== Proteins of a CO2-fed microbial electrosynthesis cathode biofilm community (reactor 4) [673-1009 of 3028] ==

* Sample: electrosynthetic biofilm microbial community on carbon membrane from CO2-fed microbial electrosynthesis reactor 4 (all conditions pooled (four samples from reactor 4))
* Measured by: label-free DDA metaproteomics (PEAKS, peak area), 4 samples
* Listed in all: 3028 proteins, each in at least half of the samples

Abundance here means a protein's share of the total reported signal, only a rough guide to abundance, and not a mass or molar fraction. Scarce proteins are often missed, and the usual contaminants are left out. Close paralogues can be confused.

id	name	amount (ppm)
DKPMEIEH_38941	Hydroxypyruvate reductase	94
DKPMEIEH_86874	Septum site-determining protein MinD	93
DKPMEIEH_24954	hypothetical protein	93
DKPMEIEH_94554	hypothetical protein	93
DKPMEIEH_37948	50S ribosomal protein L2	92
DKPMEIEH_98091	Acyl carrier protein	92
DKPMEIEH_36238	Methyl-accepting chemotaxis protein 4	91
DKPMEIEH_86234	DNA-directed RNA polymerase subunit beta	91
DKPMEIEH_38685	Glutamate mutase sigma subunit	91
DKPMEIEH_81852	TonB-dependent receptor P26	91
DKPMEIEH_87143	hypothetical protein	90
DKPMEIEH_36148	Kynurenine formamidase	90
DKPMEIEH_87227	Periplasmic nitrate reductase	90
DKPMEIEH_38424	hypothetical protein	90
DKPMEIEH_86784	hypothetical protein	89
DKPMEIEH_38413	hypothetical protein	89
DKPMEIEH_148402	Glyceraldehyde-3-phosphate dehydrogenase	88
DKPMEIEH_36398	Acetolactate synthase isozyme 2 large subunit	88
DKPMEIEH_14117	Electron transfer flavoprotein subunit alpha	88
DKPMEIEH_38172	hypothetical protein	87
DKPMEIEH_97862	hypothetical protein	87
DKPMEIEH_113928	hypothetical protein	87
DKPMEIEH_03544	Alkyl hydroperoxide reductase C	87
DKPMEIEH_37951	30S ribosomal protein S3	86
DKPMEIEH_37970	30S ribosomal protein S4	86
DKPMEIEH_87274	4-hydroxy-tetrahydrodipicolinate synthase	86
DKPMEIEH_36804	Thiol peroxidase	86
DKPMEIEH_37725	Asparagine--tRNA ligase	86
DKPMEIEH_36558	hypothetical protein	86
DKPMEIEH_170783	Fructose-bisphosphate aldolase class 1	86
DKPMEIEH_90578	Elongation factor Tu-B	85
DKPMEIEH_86927	hypothetical protein	84
DKPMEIEH_93599	Leucine-specific-binding protein	84
DKPMEIEH_86446	50S ribosomal protein L15	84
DKPMEIEH_136593	Nitrous-oxide reductase	84
DKPMEIEH_170928	Cytochrome bc1 complex cytochrome c subunit	83
DKPMEIEH_74861	hypothetical protein	83
DKPMEIEH_171644	50S ribosomal protein L7/L12	83
DKPMEIEH_113004	hypothetical protein	83
DKPMEIEH_86113	hypothetical protein	82
DKPMEIEH_128375	Acyl carrier protein	82
DKPMEIEH_86875	Na(+)-translocating NADH-quinone reductase subunit F	82
DKPMEIEH_28370	Putative amino-acid ABC transporter-binding protein YhdW	82
DKPMEIEH_159596	Tol-Pal system protein TolQ	82
DKPMEIEH_102097	Tol-Pal system protein TolQ	82
DKPMEIEH_141488	hypothetical protein	81
DKPMEIEH_171265	Branched-chain-amino-acid aminotransferase	81
DKPMEIEH_86092	ATP phosphoribosyltransferase	80
DKPMEIEH_53165	hypothetical protein	80
DKPMEIEH_36886	putative fused nickel transport protein LarMN	80
DKPMEIEH_61186	hypothetical protein	79
DKPMEIEH_85811	Beta sliding clamp	79
DKPMEIEH_96049	putative cytosol aminopeptidase	79
DKPMEIEH_98482	ATP-dependent protease ATPase subunit ClpY	79
DKPMEIEH_97546	hypothetical protein	79
DKPMEIEH_98596	Bifunctional F420 biosynthesis protein FbiB	79
DKPMEIEH_10898	Crotonobetainyl-CoA reductase	79
DKPMEIEH_26710	Leucine- isoleucine- valine- threonine- and alanine-binding protein	79
DKPMEIEH_98648	Glycerol-3-phosphate acyltransferase	79
DKPMEIEH_37577	Catabolite control protein A	78
DKPMEIEH_118981	Alcohol dehydrogenase	78
DKPMEIEH_99179	hypothetical protein	78
DKPMEIEH_98560	V-type ATP synthase subunit C	78
DKPMEIEH_54822	Tol-Pal system protein TolQ	78
DKPMEIEH_97415	HTH-type transcriptional repressor NanR	77
DKPMEIEH_97641	Aspartyl/glutamyl-tRNA(Asn/Gln) amidotransferase subunit B	77
DKPMEIEH_80009	hypothetical protein	77
DKPMEIEH_87169	GTP cyclohydrolase 1	77
DKPMEIEH_95969	Chaperone protein DnaK	77
DKPMEIEH_86088	Imidazole glycerol phosphate synthase subunit HisH	77
DKPMEIEH_60475	Fumarate reductase iron-sulfur subunit	77
DKPMEIEH_94307	30S ribosomal protein S1	76
DKPMEIEH_171392	hypothetical protein	76
DKPMEIEH_94317	hypothetical protein	76
DKPMEIEH_176383	Multiple sugar-binding periplasmic receptor ChvE	76
DKPMEIEH_119075	Branched-chain-amino-acid aminotransferase	76
DKPMEIEH_97162	L-ribulose-5-phosphate 4-epimerase	76
DKPMEIEH_175533	Outer membrane protein A	76
DKPMEIEH_97395	hypothetical protein	76
DKPMEIEH_93979	Aconitate hydratase A	76
DKPMEIEH_36236	ABC transporter permease protein NatB	76
DKPMEIEH_36328	hypothetical protein	75
DKPMEIEH_96099	Superoxide dismutase	75
DKPMEIEH_99386	1 3-propanediol dehydrogenase	75
DKPMEIEH_97413	hypothetical protein	75
DKPMEIEH_97684	Putative formate dehydrogenase	75
DKPMEIEH_36343	Caffeyl-CoA reductase-Etf complex subunit CarE	74
DKPMEIEH_37959	30S ribosomal protein S8	74
DKPMEIEH_104677	NAD-specific glutamate dehydrogenase	74
DKPMEIEH_88335	putative protein YncE	74
DKPMEIEH_94016	Dihydrolipoyl dehydrogenase	74
DKPMEIEH_98001	hypothetical protein	74
DKPMEIEH_98722	hypothetical protein	74
DKPMEIEH_98558	Molybdate-binding protein ModA	73
DKPMEIEH_170426	Polyribonucleotide nucleotidyltransferase	73
DKPMEIEH_98166	hypothetical protein	73
DKPMEIEH_80012	Phosphoserine aminotransferase	73
DKPMEIEH_87452	Kynurenine formamidase	73
DKPMEIEH_86434	50S ribosomal protein L16	73
DKPMEIEH_39392	Molybdenum-pterin-binding protein 2	72
DKPMEIEH_35956	N-acetyl-gamma-glutamyl-phosphate reductase	72
DKPMEIEH_164082	hypothetical protein	72
DKPMEIEH_130211	hypothetical protein	72
DKPMEIEH_147981	TonB-dependent receptor P3	72
DKPMEIEH_171041	hypothetical protein	71
DKPMEIEH_28324	Alpha-keto acid-binding periplasmic protein TakP	71
DKPMEIEH_170927	Cytochrome bc1 complex Rieske iron-sulfur subunit	71
DKPMEIEH_38402	Cinnamate reductase	71
DKPMEIEH_106642	Inositol 2-dehydrogenase/D-chiro-inositol 3-dehydrogenase	71
DKPMEIEH_37142	Pyridoxal 5'-phosphate synthase subunit PdxS	71
DKPMEIEH_97632	hypothetical protein	71
DKPMEIEH_166400	Glutamine-binding periplasmic protein	71
DKPMEIEH_86545	hypothetical protein	71
DKPMEIEH_38182	putative formate transporter 1	71
DKPMEIEH_07562	hypothetical protein	70
DKPMEIEH_95447	DNA protection during starvation protein	70
DKPMEIEH_100919	Succinate-semialdehyde dehydrogenase	70
DKPMEIEH_145630	Outer membrane efflux protein BepC	70
DKPMEIEH_83570	Dipeptidyl carboxypeptidase	70
DKPMEIEH_36875	Hydroxyethylthiazole kinase	70
DKPMEIEH_38726	Iron-sulfur protein	70
DKPMEIEH_106336	Malate dehydrogenase	70
DKPMEIEH_86696	DNA-binding protein HU	69
DKPMEIEH_98334	hypothetical protein	69
DKPMEIEH_87022	hypothetical protein	69
DKPMEIEH_141489	hypothetical protein	69
DKPMEIEH_97994	hypothetical protein	69
DKPMEIEH_38020	hypothetical protein	69
DKPMEIEH_97336	Monoacylglycerol lipase	68
DKPMEIEH_123843	Cell surface protein	68
DKPMEIEH_86235	DNA-directed RNA polymerase subunit beta'	68
DKPMEIEH_37978	30S ribosomal protein S9	68
DKPMEIEH_97200	hypothetical protein	68
DKPMEIEH_26492	TonB-dependent receptor SusC	68
DKPMEIEH_38593	5'-deoxyadenosine deaminase	67
DKPMEIEH_86426	30S ribosomal protein S10	67
DKPMEIEH_149819	Outer membrane protein A	67
DKPMEIEH_36537	L-cystine-binding protein FliY	67
DKPMEIEH_170926	Cytochrome bc1 complex cytochrome b subunit	67
DKPMEIEH_21934	hypothetical protein	67
DKPMEIEH_81851	hypothetical protein	66
DKPMEIEH_141515	hypothetical protein	66
DKPMEIEH_90038	5-oxoprolinase subunit A	66
DKPMEIEH_97172	Protein YrdA	66
DKPMEIEH_93887	Ketol-acid reductoisomerase (NADP(+))	66
DKPMEIEH_96095	DNA-directed RNA polymerase subunit alpha	66
DKPMEIEH_88317	Ferric enterobactin receptor	65
DKPMEIEH_99296	Catabolite control protein A	65
DKPMEIEH_112147	Outer membrane protein 40	65
DKPMEIEH_87039	hypothetical protein	65
DKPMEIEH_99317	Amino-acid carrier protein AlsT	64
DKPMEIEH_97023	hypothetical protein	64
DKPMEIEH_37807	30S ribosomal protein S6	64
DKPMEIEH_169523	hypothetical protein	64
DKPMEIEH_159621	hypothetical protein	64
DKPMEIEH_101624	hypothetical protein	64
DKPMEIEH_97091	Putative 2-hydroxyacid dehydrogenase YoaD	64
DKPMEIEH_173109	hypothetical protein	63
DKPMEIEH_86843	Protein translocase subunit SecA	63
DKPMEIEH_118848	hypothetical protein	63
DKPMEIEH_63244	Cytosol non-specific dipeptidase	63
DKPMEIEH_36333	hypothetical protein	63
DKPMEIEH_10204	Pyruvate:ferredoxin oxidoreductase	63
DKPMEIEH_141487	hypothetical protein	63
DKPMEIEH_35926	RNA-binding protein Hfq	63
DKPMEIEH_72147	Formate--tetrahydrofolate ligase	62
DKPMEIEH_38630	Trans-4-hydroxy-L-proline dehydratase	62
DKPMEIEH_86946	High-affinity branched-chain amino acid transport ATP-binding protein LivF	62
DKPMEIEH_87464	hypothetical protein	62
DKPMEIEH_170978	Glyceraldehyde-3-phosphate dehydrogenase 2	62
DKPMEIEH_37730	Bacterial non-heme ferritin	62
DKPMEIEH_170613	hypothetical protein	62
DKPMEIEH_171326	Serine hydroxymethyltransferase 1	62
DKPMEIEH_86427	50S ribosomal protein L3	61
DKPMEIEH_31435	ATP synthase subunit beta	61
DKPMEIEH_97149	Coenzyme A disulfide reductase	61
DKPMEIEH_127658	Hydroxylamine reductase	61
DKPMEIEH_36507	DegV domain-containing protein	61
DKPMEIEH_38966	Protein/nucleic acid deglycase 3	61
DKPMEIEH_95215	Hydrogenase-1 large chain	61
DKPMEIEH_90414	TonB-dependent receptor SusC	60
DKPMEIEH_38885	Adenine permease AdeQ	60
DKPMEIEH_132235	Peptidoglycan-associated lipoprotein	60
DKPMEIEH_126742	hypothetical protein	60
DKPMEIEH_85796	30S ribosomal protein S6	60
DKPMEIEH_97865	Phosphoribosylaminoimidazole-succinocarboxamide synthase	60
DKPMEIEH_132565	hypothetical protein	60
DKPMEIEH_86453	30S ribosomal protein S13	60
DKPMEIEH_37994	NAD(P)H-quinone oxidoreductase subunit I chloroplastic	60
DKPMEIEH_16743	Alkyl hydroperoxide reductase C	59
DKPMEIEH_86727	Thioredoxin	59
DKPMEIEH_125718	Membrane lipoprotein TmpC	59
DKPMEIEH_13062	Protein GrpE	59
DKPMEIEH_86849	hypothetical protein	59
DKPMEIEH_95098	Thiamine-binding periplasmic protein	59
DKPMEIEH_37174	2-amino-4-deoxychorismate dehydrogenase	59
DKPMEIEH_94697	60 kDa chaperonin 1	59
DKPMEIEH_91228	DNA protection during starvation protein 2	59
DKPMEIEH_143252	Glyceraldehyde-3-phosphate dehydrogenase	59
DKPMEIEH_37608	hypothetical protein	59
DKPMEIEH_114302	Inositol 2-dehydrogenase/D-chiro-inositol 3-dehydrogenase	59
DKPMEIEH_03540	Putative aldehyde dehydrogenase AldA	59
DKPMEIEH_60608	Phosphate acetyltransferase	59
DKPMEIEH_36081	hypothetical protein	59
DKPMEIEH_38891	Phosphoribosylaminoimidazole-succinocarboxamide synthase	59
DKPMEIEH_37945	50S ribosomal protein L3	59
DKPMEIEH_113011	Oligopeptide transport ATP-binding protein OppF	58
DKPMEIEH_163948	Outer membrane protein 40	58
DKPMEIEH_86325	Coenzyme A biosynthesis bifunctional protein CoaBC	58
DKPMEIEH_105367	Hydroxylamine reductase	58
DKPMEIEH_36684	Perchlorate reductase subunit alpha	57
DKPMEIEH_148223	putative protein/MSMEI_2713	57
DKPMEIEH_59873	Cytochrome b6-f complex iron-sulfur subunit	57
DKPMEIEH_97898	hypothetical protein	57
DKPMEIEH_97325	2 3-bisphosphoglycerate-independent phosphoglycerate mutase	57
DKPMEIEH_115873	Tol-Pal system protein TolB	57
DKPMEIEH_97936	Aspartokinase	57
DKPMEIEH_36978	Phosphoglucomutase	57
DKPMEIEH_37470	Leucine--tRNA ligase	56
DKPMEIEH_39361	Aspartate aminotransferase	56
DKPMEIEH_86881	Light-independent protochlorophyllide reductase iron-sulfur ATP-binding protein	56
DKPMEIEH_37918	Negative regulator of genetic competence ClpC/MecB	56
DKPMEIEH_96886	Oligopeptide transport ATP-binding protein OppD	56
DKPMEIEH_128844	Propionyl-CoA carboxylase beta chain	56
DKPMEIEH_104434	Protein LemA	56
DKPMEIEH_128745	hypothetical protein	55
DKPMEIEH_57633	hypothetical protein	55
DKPMEIEH_35983	Small acid-soluble spore protein C2	55
DKPMEIEH_87226	NADP-reducing hydrogenase subunit HndC	55
DKPMEIEH_38940	FMN reductase	55
DKPMEIEH_128410	Dihydrolipoyl dehydrogenase	55
DKPMEIEH_98406	Nickel-binding periplasmic protein	54
DKPMEIEH_108748	hypothetical protein	54
DKPMEIEH_08110	Glycerol kinase	54
DKPMEIEH_86883	hypothetical protein	54
DKPMEIEH_98783	Pyrimidine-specific ribonucleoside hydrolase RihB	54
DKPMEIEH_98028	S-adenosylmethionine synthase	54
DKPMEIEH_65763	Flagellin	54
DKPMEIEH_119056	Fructose-1 6-bisphosphatase class 2	54
DKPMEIEH_124941	Chaperone protein dnaK2	54
DKPMEIEH_67993	Propanediol utilization protein PduB	54
DKPMEIEH_38165	hypothetical protein	54
DKPMEIEH_140787	60 kDa chaperonin	54
DKPMEIEH_131197	hypothetical protein	53
DKPMEIEH_87345	Cold shock-like protein CspLA	53
DKPMEIEH_86898	50S ribosomal protein L10	53
DKPMEIEH_97412	Phenylacetate-coenzyme A ligase	53
DKPMEIEH_128317	Malate dehydrogenase	53
DKPMEIEH_148470	Acetyl-CoA acetyltransferase	53
DKPMEIEH_86337	hypothetical protein	52
DKPMEIEH_115557	hypothetical protein	52
DKPMEIEH_02370	Nitric oxide reductase	52
DKPMEIEH_164844	3-hydroxybutyryl-CoA dehydrogenase	52
DKPMEIEH_170238	Elongation factor G	52
DKPMEIEH_138967	2-iminobutanoate/2-iminopropanoate deaminase	52
DKPMEIEH_118810	hypothetical protein	51
DKPMEIEH_53698	Acryloyl-CoA reductase electron transfer subunit gamma	51
DKPMEIEH_39279	Extracellular matrix regulatory protein A	51
DKPMEIEH_37899	hypothetical protein	51
DKPMEIEH_90037	hypothetical protein	51
DKPMEIEH_86163	NH(3)-dependent NAD(+) synthetase	51
DKPMEIEH_86331	hypothetical protein	51
DKPMEIEH_171600	hypothetical protein	51
DKPMEIEH_98844	Beta-lactam-inducible penicillin-binding protein	51
DKPMEIEH_93030	Amino-acid carrier protein AlsT	51
DKPMEIEH_80304	Cytosol non-specific dipeptidase	51
DKPMEIEH_32359	Flagellin 2	50
DKPMEIEH_52522	Branched-chain-amino-acid aminotransferase 2	50
DKPMEIEH_40924	hypothetical protein	50
DKPMEIEH_170604	Trigger factor	50
DKPMEIEH_86134	hypothetical protein	50
DKPMEIEH_86246	hypothetical protein	50
DKPMEIEH_07658	Glyceraldehyde-3-phosphate dehydrogenase A	50
DKPMEIEH_94680	O-acetylserine sulfhydrylase	50
DKPMEIEH_97394	hypothetical protein	50
DKPMEIEH_97420	Delta-aminolevulinic acid dehydratase	50
DKPMEIEH_16896	Glycine cleavage system H protein	50
DKPMEIEH_120395	Acyl carrier protein	50
DKPMEIEH_151237	Putative superoxide reductase	49
DKPMEIEH_171483	Ribose-phosphate pyrophosphokinase	49
DKPMEIEH_16941	3-hydroxybutyryl-CoA dehydrogenase	49
DKPMEIEH_170977	Phosphoglycerate kinase	49
DKPMEIEH_67263	Inositol 2-dehydrogenase/D-chiro-inositol 3-dehydrogenase	49
DKPMEIEH_87214	putative protein	49
DKPMEIEH_37684	Stage V sporulation protein T	49
DKPMEIEH_170761	2 5-diketo-D-gluconic acid reductase B	49
DKPMEIEH_86432	50S ribosomal protein L22	48
DKPMEIEH_86619	Adenylosuccinate synthetase	48
DKPMEIEH_86062	Ethanolamine utilization protein EutL	48
DKPMEIEH_99303	Transcriptional regulatory protein TcrA	48
DKPMEIEH_31374	Malate dehydrogenase	48
DKPMEIEH_86663	Glutamine transport ATP-binding protein GlnQ	48
DKPMEIEH_87000	Thioredoxin reductase	48
DKPMEIEH_33928	Choline trimethylamine-lyase	48
DKPMEIEH_86662	Glutamine transport system permease protein GlnP	48
DKPMEIEH_60271	hypothetical protein	47
DKPMEIEH_123842	hypothetical protein	47
DKPMEIEH_34884	hypothetical protein	47
DKPMEIEH_38414	hypothetical protein	47
DKPMEIEH_37030	Chaperone protein ClpB	47
DKPMEIEH_126791	Corrinoid/iron-sulfur protein small subunit	47
DKPMEIEH_151213	DNA-binding protein HU	47
DKPMEIEH_67125	hypothetical protein	47
DKPMEIEH_86659	hypothetical protein	47
DKPMEIEH_36928	Adenine phosphoribosyltransferase	47
DKPMEIEH_36946	Rubredoxin	47
DKPMEIEH_72150	hypothetical protein	47
DKPMEIEH_95009	hypothetical protein	47
DKPMEIEH_96883	Nickel transport system permease protein NikB	47
DKPMEIEH_26715	Glutamine synthetase	46
DKPMEIEH_36931	Protein translocase subunit SecDF	46
DKPMEIEH_36930	Protein translocase subunit SecF	46
DKPMEIEH_37483	Ribosome hibernation promotion factor	46
DKPMEIEH_113932	hypothetical protein	46
DKPMEIEH_38923	Biotin synthase	45
DKPMEIEH_109857	Outer membrane protein W	45
DKPMEIEH_86296	Apulose-4-phosphate transketolase subunit B	45
DKPMEIEH_95695	hypothetical protein	45
DKPMEIEH_37977	hypothetical protein	45
DKPMEIEH_13085	Cysteine synthase	45
DKPMEIEH_170817	Cytochrome bd ubiquinol oxidase subunit 1	45
DKPMEIEH_52668	Elongation factor Tu	45
DKPMEIEH_49201	hypothetical protein	45
DKPMEIEH_98058	Glycerol-3-phosphate dehydrogenase	44
DKPMEIEH_94519	Outer membrane protein assembly factor BamB	44
DKPMEIEH_97705	Pyrroline-5-carboxylate reductase	44
DKPMEIEH_142828	hypothetical protein	44
DKPMEIEH_96887	Oligopeptide transport ATP-binding protein OppF	44
DKPMEIEH_94376	DNA-directed RNA polymerase subunit beta'	44
DKPMEIEH_98660	CDP-diacylglycerol--glycerol-3-phosphate 3-phosphatidyltransferase	44
DKPMEIEH_87275	Aspartate-semialdehyde dehydrogenase	44
DKPMEIEH_39290	Serine/threonine-protein kinase PrkC	43
DKPMEIEH_106268	60 kDa chaperonin 1	43
DKPMEIEH_94385	Transcription termination/antitermination protein NusG	43
DKPMEIEH_37396	Apulose-4-phosphate transketolase subunit B	43
DKPMEIEH_170845	Formate dehydrogenase mitochondrial	43
DKPMEIEH_07983	Methionine-binding lipoprotein MetQ	43